**COX5A – Cytochrome c oxidase subunit 5A, mitochondrial, Bos taurus**

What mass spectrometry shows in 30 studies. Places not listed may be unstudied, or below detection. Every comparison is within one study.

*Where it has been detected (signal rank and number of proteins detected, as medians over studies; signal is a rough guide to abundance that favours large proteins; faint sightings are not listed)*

soft palate epithelial cells (Bos taurus with Foot-and-mouth disease virus) — rank 110 of 2400 (1 study)
sperm — rank 96 of 1700 (3 studies, 74 to 140)
testis — rank 400 of 4400 (1 study)
corpus luteum — rank 310 of 1700 (1 study)
skeletal muscle — rank 190 of 580 (2 studies, 130 to 240)
anterior pituitary — rank 560 of 3800 (1 study)
oocytes — rank 260 of 560 (1 study)
cerebral cortex — rank 380 of 1200 (1 study)
rumen wall — rank 270 of 560 (1 study)
endometrial epithelial cells — rank 490 of 1700 (1 study)
MDBK cells (Bos taurus with Caprine alphaherpesvirus 1) — rank 720 of 3100 (1 study)
MDBK cells — rank 760 of 3100 (1 study)
kidney — rank 1000 of 5200 (1 study)
4-6 cell embryo — rank 590 of 1600 (1 study)
8-12 cell embryo — rank 580 of 1600 (1 study)
embryo — rank 620 of 1700 (1 study)
blastocyst — rank 700 of 2200 (2 studies, 700 to 710)
liver — rank 420 of 720 (1 study)
peripheral blood lymphocytes — rank 770 of 1900 (1 study)
granulosa cells — rank 1200 of 4100 (1 study)
milk somatic cells — rank 710 of 1500 (1 study)
rumen epithelium — rank 1000 of 3000 (1 study)
cumulus cells — rank 1200 of 2100 (1 study)
arcuate nucleus — rank 1700 of 4300 (1 study)
myoblasts — rank 3100 of 4800 (1 study)

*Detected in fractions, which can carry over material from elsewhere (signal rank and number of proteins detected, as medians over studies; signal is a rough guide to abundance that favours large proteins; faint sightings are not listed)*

heart, mitochondria — rank 26 of 3500 (1 study)
retinal rod outer segment discs, membranes — rank 42 of 380 (1 study)
oviduct, decellularized extracellular matrix — rank 140 of 2500 (1 study)
ovarian cortex, decellularized extracellular matrix — rank 140 of 1900 (1 study)
endometrium, decellularized extracellular matrix — rank 140 of 1900 (1 study)
rod outer segments, membranes — rank 190 of 2900 (1 study)
ovarian medulla, decellularized extracellular matrix — rank 200 of 2200 (1 study)
liver, membranes — rank 190 of 1000 (1 study)

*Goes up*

corpus luteum of German Fleckvieh dairy cows; pregnancy month 1-2 vs estrous cycle day 8-12: 1.6× (n=8)

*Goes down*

corpus luteum of German Fleckvieh dairy cows; pregnancy month >7 vs month 1-2: 2.2× (n=8)

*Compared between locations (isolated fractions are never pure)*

Bos taurus decellularized extracellular matrix; ovarian cortex vs ovarian medulla: 1.5× higher (n=10)